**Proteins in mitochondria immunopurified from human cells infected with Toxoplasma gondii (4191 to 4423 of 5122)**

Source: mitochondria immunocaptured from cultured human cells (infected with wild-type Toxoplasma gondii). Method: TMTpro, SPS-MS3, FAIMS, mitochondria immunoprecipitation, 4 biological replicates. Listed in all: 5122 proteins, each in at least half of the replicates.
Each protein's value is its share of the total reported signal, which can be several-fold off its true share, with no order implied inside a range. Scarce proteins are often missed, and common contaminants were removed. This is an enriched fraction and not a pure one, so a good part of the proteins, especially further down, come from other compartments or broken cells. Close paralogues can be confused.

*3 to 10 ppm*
AP3B1 – AP-3 complex subunit beta-1 from Homo sapiens
AP3S1 – AP-3 complex subunit sigma-1 from Homo sapiens
ATP6V1H – V-type proton ATPase subunit H from Homo sapiens
CCDC80 – Coiled-coil domain-containing protein 80 from Homo sapiens
CENPQ – Centromere protein Q from Homo sapiens
CHERP – Calcium homeostasis endoplasmic reticulum protein from Homo sapiens
CIZ1 – Cip1-interacting zinc finger protein from Homo sapiens
CKMT1A – Creatine kinase U-type, mitochondrial from Homo sapiens
CPSF3 – Cleavage and polyadenylation specificity factor subunit 3 from Homo sapiens
EEF1E1 – Eukaryotic translation elongation factor 1 epsilon-1 from Homo sapiens
EXT1 – Exostosin-1 from Homo sapiens
FEM1B – Protein fem-1 homolog B from Homo sapiens
FTSJ1 – tRNA (cytidine(32)/guanosine(34)-2'-O)-methyltransferase from Homo sapiens
GALNT10 – Polypeptide N-acetylgalactosaminyltransferase 10 from Homo sapiens
GID8 – Glucose-induced degradation protein 8 homolog from Homo sapiens
GTF2H3 – General transcription factor IIH subunit 3 from Homo sapiens
GTF2IRD1 – General transcription factor II-I repeat domain-containing protein 1 from Homo sapiens
HACD3 – Very-long-chain (3R)-3-hydroxyacyl-CoA dehydratase 3 from Homo sapiens
HUWE1 – E3 ubiquitin-protein ligase HUWE1 from Homo sapiens
INO80C – INO80 complex subunit C from Homo sapiens
KCMF1 – E3 ubiquitin-protein ligase KCMF1 from Homo sapiens
KDSR – 3-ketodihydrosphingosine reductase from Homo sapiens
KLC2 – Kinesin light chain 2 from Homo sapiens
LRP1 – Prolow-density lipoprotein receptor-related protein 1 from Homo sapiens
LRRC45 – Leucine-rich repeat-containing protein 45 from Homo sapiens
LSM14A – Protein LSM14 homolog A from Homo sapiens
MAP6D1 – MAP6 domain-containing protein 1 from Homo sapiens
MBTPS1 – Membrane-bound transcription factor site-1 protease from Homo sapiens
MGA – MAX gene-associated protein from Homo sapiens
MSH3 – DNA mismatch repair protein Msh3 from Homo sapiens
NEMP1 – Nuclear envelope integral membrane protein 1 from Homo sapiens
NUP155 – Nuclear pore complex protein Nup155 from Homo sapiens
P3H4 – Endoplasmic reticulum protein SC65 from Homo sapiens
PATL1 – Protein PAT1 homolog 1 from Homo sapiens
PIK3R4 – Phosphoinositide 3-kinase regulatory subunit 4 from Homo sapiens
PIP5K1A – Phosphatidylinositol 4-phosphate 5-kinase type-1 alpha from Homo sapiens
PPIL3 – Peptidyl-prolyl cis-trans isomerase-like 3 from Homo sapiens
PPP2CA – Serine/threonine-protein phosphatase 2A catalytic subunit alpha isoform from Homo sapiens
PRDX6 – Peroxiredoxin-6 from Homo sapiens
RAB23 – Ras-related protein Rab-23 from Homo sapiens
RAD23B – UV excision repair protein RAD23 homolog B from Homo sapiens
RBMXL1 – RNA binding motif protein, X-linked-like-1 from Homo sapiens
RETSAT – All-trans-retinol 13,14-reductase from Homo sapiens
RNF114 – E3 ubiquitin-protein ligase RNF114 from Homo sapiens
RPGRIP1L – Protein fantom from Homo sapiens
RTL8A – Retrotransposon Gag-like protein 8A from Homo sapiens
RTRAF – RNA transcription, translation and transport factor protein from Homo sapiens
S100A10 – Protein S100-A10 from Homo sapiens
SAE1 – SUMO-activating enzyme subunit 1 from Homo sapiens
SEL1L – Protein sel-1 homolog 1 from Homo sapiens
SGO1 – Shugoshin 1 from Homo sapiens
SH3BGRL3 – SH3 domain-binding glutamic acid-rich-like protein 3 from Homo sapiens
SLC19A1 – Reduced folate transporter from Homo sapiens
SMARCA2 – SWI/SNF-related matrix-associated actin-dependent regulator of chromatin subfamily A member 2 from Homo sapiens
SMYD1 – Histone-lysine N-methyltransferase SMYD1 from Homo sapiens
SNAPC1 – snRNA-activating protein complex subunit 1 from Homo sapiens
SPC25 – Kinetochore protein Spc25 from Homo sapiens
SREBF1 – Sterol regulatory element-binding protein 1 from Homo sapiens
STIL – SCL-interrupting locus protein from Homo sapiens
SWAP70 – Switch-associated protein 70 from Homo sapiens
TENT2 – Poly(A) RNA polymerase GLD2 from Homo sapiens
TGGT1_205510 – Putative nucleolar protein 5 from Toxoplasma gondii
TGGT1_215280 – Succinate dehydrogenase [ubiquinone] iron-sulfur subunit, mitochondrial from Toxoplasma gondii
TGGT1_216480 – 60S ribosomal export protein NMD3 from Toxoplasma gondii
TGGT1_218820 – Alba 2 from Toxoplasma gondii
TGGT1_220510 – Uncharacterized protein from Toxoplasma gondii
TGGT1_228210 – 26S proteasome regulatory subunit from Toxoplasma gondii
TGGT1_235990 – Uncharacterized protein from Toxoplasma gondii
TGGT1_238040A – protein disulfide-isomerase from Toxoplasma gondii
TGGT1_240250 – Macro domain-containing protein from Toxoplasma gondii
TGGT1_244450 – protein-serine/threonine phosphatase from Toxoplasma gondii
TGGT1_245680 – Ribosomal protein RPL21 from Toxoplasma gondii
TGGT1_258580 – Rhoptry protein ROP17 from Toxoplasma gondii
TGGT1_258660 – Rhoptry protein ROP6 from Toxoplasma gondii
TGGT1_262980 – Transmembrane protein from Toxoplasma gondii
TGGT1_267810 – Rab 5 from Toxoplasma gondii
TGGT1_268750 – Putative peptidyl-prolyl cis-trans isomerase E from Toxoplasma gondii
TGGT1_272400 – Casein kinase II subunit beta from Toxoplasma gondii
TGGT1_283850 – peptidylprolyl isomerase from Toxoplasma gondii
TGGT1_293170 – Uncharacterized protein from Toxoplasma gondii
TGGT1_293180 – glutamate dehydrogenase (NADP(+)) from Toxoplasma gondii
TGGT1_309570 – DEAD/DEAH box helicase domain-containing protein from Toxoplasma gondii
TGGT1_312200 – Serine/threonine-protein phosphatase T from Toxoplasma gondii
TGGT1_313930 – Transmembrane protein from Toxoplasma gondii
TGGT1_314100 – peptidylprolyl isomerase from Toxoplasma gondii
TGGT1_315490 – Rhoptry protein ROP10 from Toxoplasma gondii
TIAL1 – Nucleolysin TIAR from Homo sapiens
TLL1 – Tolloid-like protein 1 from Homo sapiens
TMEM106B – Transmembrane protein 106B from Homo sapiens
TOM1 – Target of Myb1 membrane trafficking protein from Homo sapiens
TREX1 – Three-prime repair exonuclease 1 from Homo sapiens
TTK – Dual specificity protein kinase TTK from Homo sapiens
TUBE1 – Tubulin epsilon chain from Homo sapiens
TUBGCP6 – Gamma-tubulin complex component 6 from Homo sapiens
TYMP – Thymidine phosphorylase from Homo sapiens
UBQLN1 – Ubiquilin-1 from Homo sapiens
VPS4A – Vacuolar protein sorting-associated protein 4A from Homo sapiens
ZC3H3 – Zinc finger CCCH domain-containing protein 3 from Homo sapiens
ZCCHC4 – rRNA N(6)-adenosine-methyltransferase ZCCHC4 from Homo sapiens
ZDHHC17 – Palmitoyltransferase ZDHHC17 from Homo sapiens
ZNF830 – Zinc finger protein 830 from Homo sapiens

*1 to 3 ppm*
ABI2 – Abl interactor 2 from Homo sapiens
AFAP1 – Actin filament-associated protein 1 from Homo sapiens
AHSA1 – Activator of 90 kDa heat shock protein ATPase homolog 1 from Homo sapiens
AK6 – Adenylate kinase isoenzyme 6 from Homo sapiens
AMER1 – APC membrane recruitment protein 1 from Homo sapiens
AP3D1 – AP-3 complex subunit delta-1 from Homo sapiens
ARL3 – ADP-ribosylation factor-like protein 3 from Homo sapiens
ATAD2 – ATPase family AAA domain-containing protein 2 from Homo sapiens
BCAM – Basal cell adhesion molecule from Homo sapiens
BRD2 – Bromodomain-containing protein 2 from Homo sapiens
C3orf33 – Protein C3orf33 from Homo sapiens
CASP7 – Caspase-7 from Homo sapiens
CCDC14 – Coiled-coil domain-containing protein 14 from Homo sapiens
CDC7 – Cell division cycle 7-related protein kinase from Homo sapiens
CDK7 – Cyclin-dependent kinase 7 from Homo sapiens
CEBPB – CCAAT/enhancer-binding protein beta from Homo sapiens
CHD1L – Chromodomain-helicase-DNA-binding protein 1-like from Homo sapiens
CNOT2 – CCR4-NOT transcription complex subunit 2 from Homo sapiens
COG1 – Conserved oligomeric Golgi complex subunit 1 from Homo sapiens
COPS4 – COP9 signalosome complex subunit 4 from Homo sapiens
CPLX1 – Complexin-1 from Homo sapiens
CTNNBL1 – Beta-catenin-like protein 1 from Homo sapiens
DDI2 – Protein DDI1 homolog 2 from Homo sapiens
DNAJB4 – DnaJ homolog subfamily B member 4 from Homo sapiens
DUSP23 – Dual specificity protein phosphatase 23 from Homo sapiens
EDIL3 – EGF-like repeat and discoidin I-like domain-containing protein 3 from Homo sapiens
EFR3A – Protein EFR3 homolog A from Homo sapiens
EIF4G3 – Eukaryotic translation initiation factor 4 gamma 3 from Homo sapiens
ENSA – Alpha-endosulfine from Homo sapiens
FASN – Fatty acid synthase from Homo sapiens
FOXP4 – Forkhead box protein P4 from Homo sapiens
GAK – Cyclin-G-associated kinase from Homo sapiens
HAUS6 – HAUS augmin-like complex subunit 6 from Homo sapiens
HEXA – Beta-hexosaminidase subunit alpha from Homo sapiens
HSD17B12 – Very-long-chain 3-oxoacyl-CoA reductase from Homo sapiens
ID1 – DNA-binding protein inhibitor ID-1 from Homo sapiens
KCTD5 – BTB/POZ domain-containing protein KCTD5 from Homo sapiens
KIAA1328 – Protein hinderin from Homo sapiens
KIAA1671 – Uncharacterized protein KIAA1671 from Homo sapiens
L3MBTL2 – Lethal(3)malignant brain tumor-like protein 2 from Homo sapiens
LIMS1 – LIM and senescent cell antigen-like-containing domain protein 1 from Homo sapiens
LUC7L3 – Luc7-like protein 3 from Homo sapiens
MAN1B1 – Endoplasmic reticulum mannosyl-oligosaccharide 1,2-alpha-mannosidase from Homo sapiens
MED7 – Mediator of RNA polymerase II transcription subunit 7 from Homo sapiens
MICALL1 – MICAL-like protein 1 from Homo sapiens
MLLT6 – Protein AF-17 from Homo sapiens
MMGT1 – ER membrane protein complex subunit 5 from Homo sapiens
MPI – Mannose-6-phosphate isomerase from Homo sapiens
MTHFD2L – Bifunctional methylenetetrahydrofolate dehydrogenase/cyclohydrolase 2, mitochondrial from Homo sapiens
MTMR4 – Phosphatidylinositol-3,5-bisphosphate 3-phosphatase MTMR4 from Homo sapiens
MTRES1 – Mitochondrial transcription rescue factor 1 from Homo sapiens
NBPF3/NBPF10/NBPF20/… – NBPF family member NBPF3 from Homo sapiens
NELFB – Negative elongation factor B from Homo sapiens
NFATC2IP – NFATC2-interacting protein from Homo sapiens
NLE1 – Notchless protein homolog 1 from Homo sapiens
NOTCH1 – Neurogenic locus notch homolog protein 1 from Homo sapiens
NPM3 – Nucleoplasmin-3 from Homo sapiens
PAXBP1 – PAX3- and PAX7-binding protein 1 from Homo sapiens
PBK – Lymphokine-activated killer T-cell-originated protein kinase from Homo sapiens
PFN2 – Profilin from Homo sapiens
PHF2 – Lysine-specific demethylase PHF2 from Homo sapiens
PITX1 – Pituitary homeobox 1 from Homo sapiens
POLD2 – DNA polymerase delta subunit 2 from Homo sapiens
POLR3B – DNA-directed RNA polymerase III subunit RPC2 from Homo sapiens
POLR3C – DNA-directed RNA polymerase III subunit RPC3 from Homo sapiens
PPIH – Peptidyl-prolyl cis-trans isomerase H from Homo sapiens
PPP2R1B – Serine/threonine-protein phosphatase 2A 65 kDa regulatory subunit A beta isoform from Homo sapiens
PPP2R5D – Serine/threonine-protein phosphatase 2A 56 kDa regulatory subunit delta isoform from Homo sapiens
PRSS56 – Serine protease 56 from Homo sapiens
PTPRK – Receptor-type tyrosine-protein phosphatase kappa from Homo sapiens
RBM45 – RNA-binding protein 45 from Homo sapiens
RBM4B – RNA-binding protein 4B from Homo sapiens
RFWD3 – E3 ubiquitin-protein ligase RFWD3 from Homo sapiens
RUSF1 – RUS family member 1 from Homo sapiens
SAP30 – Histone deacetylase complex subunit SAP30 from Homo sapiens
SEC24D – Protein transport protein Sec24D from Homo sapiens
SFSWAP – Splicing factor, suppressor of white-apricot homolog from Homo sapiens
SLC4A7 – Anion exchange protein from Homo sapiens
SNAP47 – Synaptosomal-associated protein 47 from Homo sapiens
SNX14 – Sorting nexin-14 from Homo sapiens
STRN4 – Striatin-4 from Homo sapiens
TACC3 – Transforming acidic coiled-coil-containing protein 3 from Homo sapiens
TERF1 – Telomeric repeat-binding factor 1 from Homo sapiens
TGGT1_201270 – Uncharacterized protein from Toxoplasma gondii
TGGT1_203630 – Ribosomal protein RPL44 from Toxoplasma gondii
TGGT1_205440 – T-complex protein 1 subunit gamma from Toxoplasma gondii
TGGT1_207990 – Putative rRNA methyltransferase from Toxoplasma gondii
TGGT1_214350 – Obg-like ATPase 1 from Toxoplasma gondii
TGGT1_219310 – DnaK family protein from Toxoplasma gondii
TGGT1_225260 – DNA-directed RNA polymerase subunit from Toxoplasma gondii
TGGT1_225870 – Uncharacterized protein from Toxoplasma gondii
TGGT1_227290 – Histone deacetylase from Toxoplasma gondii
TGGT1_232080 – Uncharacterized protein from Toxoplasma gondii
TGGT1_234470 – Uncharacterized protein from Toxoplasma gondii
TGGT1_239752 – N-acetylgalactosaminide beta-1,3-galactosyltransferase from Toxoplasma gondii
TGGT1_242570 – Uncharacterized protein from Toxoplasma gondii
TGGT1_255420 – Immune mapped protein 2 N-terminal domain-containing protein from Toxoplasma gondii
TGGT1_258500 – Ribosomal RNA-processing protein 7 C-terminal domain-containing protein from Toxoplasma gondii
TGGT1_265250 – RNA recognition motif-containing protein from Toxoplasma gondii
TGGT1_266410 – Transmembrane protein from Toxoplasma gondii
TGGT1_288290 – Uncharacterized protein from Toxoplasma gondii
TGGT1_288620 – Sulfhydryl oxidase from Toxoplasma gondii
TGGT1_292080 – leucine--tRNA ligase from Toxoplasma gondii
TGGT1_292120 – Membrane occupation and recognition nexus protein MORN2 from Toxoplasma gondii
TGGT1_295070 – Helicase associated domain (Ha2) protein from Toxoplasma gondii
TGGT1_295710 – HECT-type E3 ubiquitin transferase from Toxoplasma gondii
TGGT1_299110 – Cleft lip and palate transmembrane protein 1 (Clptm1) protein from Toxoplasma gondii
TGGT1_299810 – cysteine--tRNA ligase from Toxoplasma gondii
TGGT1_312270 – Rhoptry protein ROP13 from Toxoplasma gondii
TGGT1_320220 – Putative ubiquinol cytochrome c oxidoreductase from Toxoplasma gondii
TGGT1_324600 – Heat shock protein from Toxoplasma gondii
TMEM131L – Transmembrane protein 131-like from Homo sapiens
TMEM245 – Transmembrane protein 245 from Homo sapiens
TMEM248 – Transmembrane protein 248 from Homo sapiens
TNFAIP3 – Tumor necrosis factor alpha-induced protein 3 from Homo sapiens
TOPBP1 – DNA topoisomerase 2-binding protein 1 from Homo sapiens
TPP1 – Tripeptidyl-peptidase 1 from Homo sapiens
TRIM23 – E3 ubiquitin-protein ligase TRIM23 from Homo sapiens
TRIM33 – E3 ubiquitin-protein ligase TRIM33 from Homo sapiens
TRIR – Telomerase RNA component interacting RNase from Homo sapiens
TRMT2B – tRNA (uracil-5-)-methyltransferase homolog B from Homo sapiens
UBE2O – (E3-independent) E2 ubiquitin-conjugating enzyme from Homo sapiens
UBXN1 – UBX domain-containing protein 1 from Homo sapiens
UNC45A – Protein unc-45 homolog A from Homo sapiens
VCF1 – Protein VCF1 from Homo sapiens
ZC3H13 – Zinc finger CCCH domain-containing protein 13 from Homo sapiens
ZFP62 – Zinc finger protein 62 homolog from Homo sapiens
ZKSCAN8 – Zinc finger protein with KRAB and SCAN domains 8 from Homo sapiens
ZNF469 – Zinc finger protein 469 from Homo sapiens
ZNF629 – Zinc finger protein 629 from Homo sapiens
ZNF746/ZNF212 – Zinc finger protein 746 from Homo sapiens
ZSCAN29 – Zinc finger and SCAN domain-containing protein 29 from Homo sapiens